# Uckl1 (Uridine-cytidine kinase-like 1) in Mus musculus [Q91YL3]

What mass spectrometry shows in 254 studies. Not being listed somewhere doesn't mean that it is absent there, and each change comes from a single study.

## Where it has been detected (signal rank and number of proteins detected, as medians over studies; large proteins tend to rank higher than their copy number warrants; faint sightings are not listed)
- small intestine — #1200 of 6900 (1 study)
- midbrain — #1500 of 5100 (1 study)
- cancer-associated fibroblasts — #1700 of 5500 (1 study)
- retina — #1900 of 5400 (6 studies, 1200 to 2900)
- reprogrammed hepatocytes — #1600 of 3800 (1 study)
- glomeruli — #2600 of 9700 (1 study)
- N9 microglia — #2100 of 6300 (1 study)
- podocytes — #2400 of 7400 (1 study)
- cortex — #2300 of 6700 (1 study)
- primary neurons — #2700 of 9200 (1 study)
- cortical astrocytes — #2300 of 6500 (1 study)
- preosteoclasts — #2200 of 5600 (1 study)
- naive CD4+ T cells — #1900 of 4200 (2 studies, 1800 to 1900)
- hypothalamus — #2300 of 6300 (5 studies, 2200 to 3700)
- nucleus accumbens — #2200 of 5400 (1 study)
- B cells — #2400 of 6000 (3 studies, 2000 to 2900)
- dorsal root ganglion — #2800 of 7900 (3 studies, 2300 to 3300)
- spleen B cells — #2400 of 5900 (2 studies, 2300 to 2500)
- blood myeloid cells — #2500 of 6000 (1 study)
- kidney glomerulus — #3000 of 8800 (1 study)
- natural killer cells — #2200 of 4600 (1 study)
- forebrain excitatory neurons — #2200 of 4700 (1 study)
- activated B cells — #2900 of 7800 (2 studies, 2700 to 3100)
- small cell lung cancer cells — #2500 of 5700 (1 study)
- tenocytes — #2600 of 6200 (1 study)
- lung — #2800 of 7400 (8 studies, middle half 2400 to 3300)
- lung fibroblasts — #2800 of 7100 (1 study)
- brain endothelial cells — #2900 of 7200 (1 study)
- cultured microglia — #2900 of 7000 (1 study)
- diaphragm — #2700 of 6100 (1 study)
- soleus muscle — #2500 of 5000 (3 studies, 2300 to 3000)
- large intestine — #3000 of 7300 (1 study)
- neural retina — #2800 of 6200 (2 studies, 2700 to 2900)
- spinal cord — #2600 of 5400 (2 studies, 2100 to 3200)
- thalamus — #3400 of 8800 (1 study)
- astrocytes — #3000 of 6800 (2 studies, 2100 to 3900)
- adipose tissue — #2900 of 6500 (1 study)
- lung tumor — #2700 of 5500 (1 study)
- skeletal muscle — #3200 of 7500 (2 studies, 2400 to 4000)
- striatum — #3100 of 7200 (4 studies, 1700 to 3800)
- stomach — #3200 of 7700 (3 studies, 2400 to 4600)
- dentate gyrus — #2600 of 4700 (1 study)
- spleen — #3300 of 7500 (9 studies, middle half 3100 to 3800)
- C2C12 cells — #2900 of 6100 (2 studies, 2100 to 3800)
- brain — #3100 of 6600 (19 studies, middle half 2900 to 3300)
- B16 cells — #2900 of 5600 (1 study)
- jejunum — #3300 of 7600 (2 studies, 2500 to 4200)
- pancreatic islets — #3200 of 7200 (4 studies, 2900 to 3400)
- bone marrow-derived macrophages — #3000 of 6200 (8 studies, middle half 2600 to 3300)
- naive CD8+ T cells — #2600 of 4700 (2 studies, 2300 to 3000)
- Hoxb8-derived macrophages — #2800 of 5100 (2 studies, 2600 to 2900)
- fetal liver HSPCs — #2400 of 3800 (1 study)
- kidney — #3300 of 7100 (8 studies, middle half 3000 to 3600)
- spinal cord macrophages — #3600 of 8400 (1 study)
- hepatoma cells — #3600 of 8600 (1 study)
- visceral adipose tissue — #3600 of 8700 (1 study)
- inhibitory forebrain neurons — #2400 of 3800 (1 study)
- NSC-34 cells — #3100 of 6300 (1 study)
- colon — #3600 of 8200 (4 studies, 2500 to 4900)
- muscle stem cells — #3300 of 6900 (1 study)
- pericytes — #2800 of 5000 (1 study)
- marginal zone B cells — #2800 of 4900 (1 study)
- CD4+ T cells — #3400 of 7100 (5 studies, 2500 to 5400)
- splenic marginal zone B cells — #2800 of 4900 (1 study)
- hippocampus — #3300 of 6500 (15 studies, middle half 2700 to 3700)
- heart — #3100 of 6000 (5 studies, 2100 to 3900)
- forebrain — #3500 of 7600 (1 study)
- thymus — #3600 of 8000 (1 study)
- subcutaneous adipose tissue — #3800 of 8700 (1 study)
- cortical neurons — #3600 of 7700 (2 studies, 2700 to 4500)
- RAW264.7 cells — #3200 of 6200 (1 study)
- microglia — #3200 of 6100 (8 studies, middle half 3000 to 3700)
- heart left ventricle — #3000 of 5100 (1 study)
- MIN6 cells — #3800 of 8300 (1 study)
- C2C12 myotubes — #3000 of 5300 (2 studies, 2100 to 4000)
- epididymal white adipose tissue — #3500 of 6700 (2 studies, 2800 to 4200)
- thoracic aorta — #3800 of 7900 (1 study)
- mast cells — #3500 of 6600 (1 study)
- proximal colon — #3300 of 5900 (1 study)
- alveolar macrophages — #2700 of 4000 (1 study)
- cerebral cortex — #3600 of 6900 (6 studies, 2900 to 4200)
- ileum — #3400 of 6100 (1 study)
- lymph node T cells — #3600 of 7000 (1 study)
- intestinal epithelial cells — #3700 of 7300 (1 study)
- left atrium — #3200 of 5300 (2 studies, 2900 to 3500)
- peritoneal exudate cells — #3000 of 4700 (1 study)
- LM3 cells — #3300 of 5800 (1 study)
- sciatic nerve — #3700 of 7000 (3 studies, 2100 to 3700)
- right atrium — #3300 of 5500 (2 studies, 3000 to 3700)
- distal colon — #3500 of 6000 (1 study)
- Paneth cells (Mus musculus with Salmonella enterica) — #3000 of 4600 (1 study)
- bEnd.3 cells — #3300 of 5300 (2 studies, 2900 to 3600)
- B16-F10 cells — #3900 of 7400 (1 study)
- gonadal white adipocytes — #4000 of 7600 (1 study)
- mini-oocytes — #3600 of 6000 (1 study)
- Hepa 1-6 cells — #4100 of 7800 (1 study)
- blood progenitor cells — #4300 of 8300 (1 study)
- Paneth cells — #3200 of 4600 (1 study)
- gonadal adipose tissue — #3800 of 6400 (1 study)
- cerebellum — #3800 of 6600 (5 studies, 2400 to 4700)
- BV-2 cells — #4000 of 7100 (2 studies, 3800 to 4200)
- pancreatic cancer cells — #4000 of 7100 (1 study)
- intestine — #4200 of 7800 (2 studies, 3800 to 4600)
- glomerulus — #4100 of 7200 (2 studies, 4000 to 4200)
- brown adipose tissue — #3800 of 6100 (3 studies, 2500 to 3800)
- embryonic fibroblasts — #4000 of 6800 (11 studies, middle half 3100 to 4400)
- immortalized bone marrow-derived macrophages — #3900 of 6300 (1 study)
- prefrontal cortex — #3900 of 6200 (3 studies, 2200 to 4100)
- CD8+ T cells — #4000 of 6800 (7 studies, 2200 to 4700)
- primary myoblasts — #3800 of 6000 (1 study)
- kidney tubules — #4000 of 6600 (1 study)
- LLC cells — #3600 of 5500 (1 study)
- subcutaneous white adipose tissue — #4100 of 7100 (2 studies, 3900 to 4300)
- mIMCD3 cells — #3600 of 5400 (1 study)
- liver — #4200 of 7100 (17 studies, middle half 3800 to 4400)
- colon epithelial cells — #4300 of 7300 (2 studies, 4100 to 4500)
- NIH-3T3 cells — #3800 of 5800 (2 studies, 3400 to 4300)
- hepatocytes — #4400 of 7700 (2 studies, 4200 to 4600)
- peritoneal macrophages — #4200 of 6800 (1 study)
- spinal cord stem cell cultures — #4500 of 7700 (1 study)
- bone marrow — #4500 of 7600 (2 studies, 3500 to 5500)
- Th2 cells — #4400 of 7200 (2 studies, 4200 to 4600)
- hematopoietic progenitor cells — #4300 of 6600 (1 study)
- E0771 cells — #4100 of 6000 (1 study)
- bone marrow inflammatory monocytes — #4300 of 6700 (1 study)
- IMG microglial cells — #4700 of 7700 (2 studies, 4300 to 5000)
- MH22a cells — #4200 of 6300 (1 study)
- liver sinusoidal endothelial cells — #4400 of 6500 (1 study)
- cytotoxic T cells — #4500 of 6800 (2 studies, 4400 to 4600)
- ovary — #4600 of 6900 (2 studies, 4000 to 5200)
- T cells — #4900 of 7400 (1 study)

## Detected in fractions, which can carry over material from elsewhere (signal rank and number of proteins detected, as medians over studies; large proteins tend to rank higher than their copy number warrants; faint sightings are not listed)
- hippocampus, cytosol — #2000 of 7800 (1 study)
- cerebral cortex, cytosol — #2200 of 8200 (1 study)

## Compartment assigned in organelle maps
- cytoplasm — liver

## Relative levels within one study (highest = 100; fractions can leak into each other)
- cultured microglia 100, microglia 86, BV-2 cells 43
- lung 100, brain 85, large intestine 84, stomach 79, down to small intestine 34
- sciatic nerve 100, dorsal root ganglion 65, dorsal spinal cord 43, paw skin 21
- fractions of 4T1 cells: large extracellular vesicles 100, 2800 g pellet 79, small extracellular vesicles 56, blebbisomes 39, down to motile vesicles 14

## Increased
- MYCi361 vs untreated, both activated — primary B cells from mouse lymph nodes — 2-fold (n=3)
- Ant2 knockout vs wild type — CD8 T cells from spleen of mice — quantified only in Ant2 knockout (n=5)
- Elp3 knockout vs control, both with 50 nM rapamycin — mouse EPP2 pancreatic cancer cells with doxycycline-induced Cas9 — 1.5-fold (n=5)
- 50 nM rapamycin (40 h) vs DMSO in Ctu1 knockout cells — mouse EPP2 pancreatic cancer cells with doxycycline-induced Cas9 — 1.7-fold (n=5)
- 50 nM rapamycin (40 h) vs DMSO in Elp3 knockout cells — mouse EPP2 pancreatic cancer cells with doxycycline-induced Cas9 — 1.7-fold (n=5)
- liver-specific Lonp1 knockout vs wild type — liver of mice — 1.9-fold (n=3)
- hepatocyte-specific Atg7 knockout vs control — cytoplasmic fraction of livers from 3-month-old C57BL/6 mice — 3.5-fold
- hepatocyte Atg7 knockout with p62 S351A vs control — cytoplasmic fraction of livers from 3-month-old C57BL/6 mice — 4.2-fold
- Neisseria OMVs (50 µg/mL, 24 h) vs PBS — mouse macrophages in culture — 1.8-fold (n=3)
- 4F mini-oocytes (day 21) vs in vivo fully grown oocytes — oocyte-like cells (mini-oocytes) induced in culture from mouse embryonic stem cells vs fully grown oocytes collected from ovaries of mice — 1.7-fold (n=3)
- 8F mini-oocytes (day 21) vs in vivo fully grown oocytes — oocyte-like cells (mini-oocytes) induced in culture from mouse embryonic stem cells vs fully grown oocytes collected from ovaries of mice — 2.9-fold (n=3)
- 4 weeks vs 1 week of age — spleen of C57BL/6J mice — 1.6-fold (n=10)

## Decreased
- activated vs naive — primary B cells from mouse lymph nodes — 3.8-fold (n=3)
- LPS and IL-4 (24 h) vs naive — CD19+ B cells sorted from lymph nodes of adult C57BL/6 mice — 2.2-fold (n=3)
- anti-CD40 (40 h) vs naive — B cells purified from lymph nodes of adult C57BL/6 mice — 1.9-fold (n=3)
- anti-CD40 + IL-4 (40 h) vs naive — B cells purified from lymph nodes of adult C57BL/6 mice — 3.6-fold (n=3)
- anti-IgM (40 h) vs naive — B cells purified from lymph nodes of adult C57BL/6 mice — 7.1-fold (n=3)
- anti-IgM + anti-CD40 (40 h) vs naive — B cells purified from lymph nodes of adult C57BL/6 mice — 5-fold (n=3); this study has 2 more such comparisons
- CD3/CD28 stimulation for 48 h vs not stimulated, Foxk1 knockout — CD8+ T cells from wild-type mice — 2.1-fold (n=4)
- wild-type C. rodentium-attached cells (6 dpi) vs uninfected — EpCAM+ colonic epithelial cells sorted from distal colon of C57BL/6 mice — 1.7-fold (n=3)
- CRM12 C. rodentium-attached cells (6 dpi) vs uninfected — EpCAM+ colonic epithelial cells sorted from distal colon of C57BL/6 mice — 1.6-fold (n=3)
- day 3 vs day 0 of reprogramming, wild-type — mouse embryonic fibroblasts and early iPSC colonies during reprogramming with Yamanaka factors — 1.8-fold (n=3)
- Ndufs4 knockout vs non-targeting control — allograft tumors of mouse melanoma cells grown in C57BL/6 mice — 1.8-fold (n=4)
- siRNA knockdown vs negative control siRNA — cultured NG2-positive pericytes from mouse skin — 1.5-fold (n=3)

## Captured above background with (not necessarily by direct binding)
- anti-MYT1L pull-down vs IgG control, in homozygous Myt1l mutant mice — immunoprecipitates from brain hemispheres of newborn (P0) mice — quantified only in HOM MYT1L IP (n=3)
- Anxa1-Cre APEX2 pull-down vs Cre-negative control, Lrrk2 G2019S vehicle — streptavidin pull-downs of APEX2-biotinylated proteins from the substantia nigra pars compacta of adult mice with Anxa1-Cre-targeted dopamine neurons — 6.6-fold (n=3)

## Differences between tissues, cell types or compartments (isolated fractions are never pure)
- MoVes vs large EVs — extracellular vesicles from mouse 4T1 breast cancer cells — 8.7-fold lower (n=3)
- kidney vs liver, ZT10 — Mus musculus nuclear extract — 3-fold higher (n=3)
- left atrium vs left ventricle — heart tissue of mice — 1.9-fold higher (n=3)
- liver vs brain — Mus musculus — 1.5-fold lower (n=2)
- thymus vs spleen — Mus musculus — quantified only in spleen (n=3)

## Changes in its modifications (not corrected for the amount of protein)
- S13 phosphorylation (Q91YL3): chronic insulin vs untreated, both insulin-stimulated — mouse 3T3-L1 adipocytes differentiated in culture — 1.6-fold lower (n=4)
- S13 phosphorylation (Q91YL3): dexamethasone vs untreated, both insulin-stimulated — mouse 3T3-L1 adipocytes differentiated in culture — 2-fold lower (n=4)
- S56 phosphorylation (Q91YL3): HBSS starvation (1 h) vs fed DMEM, in ULK1-re-expressing cells — ULK1/ULK2 double knockout mouse embryonic fibroblasts — 1.9-fold higher (n=5)
- S56 phosphorylation (Q91YL3): day 3 vs day 1 after plating, wild-type Erk1 — mouse NIH3T3 cell clones stably expressing human Erk1 — 3.6-fold lower (n=3)
- S56 phosphorylation (Q91YL3): day 3 vs day 1 after plating, Erk1 R84S — mouse NIH3T3 cell clones stably expressing human Erk1 — 3.1-fold lower (n=3)
- S63 phosphorylation (Q91YL3): pilocarpine-induced status epilepticus vs mock treatment, both 4 h after, diazepam given to both — hippocampus of adult male C57BL/6N mice — 1.8-fold higher (n=4)
- T53 phosphorylation (Q91YL3): HBSS starvation (1 h) vs fed DMEM, in ULK1-re-expressing cells — ULK1/ULK2 double knockout mouse embryonic fibroblasts — 2-fold higher (n=5)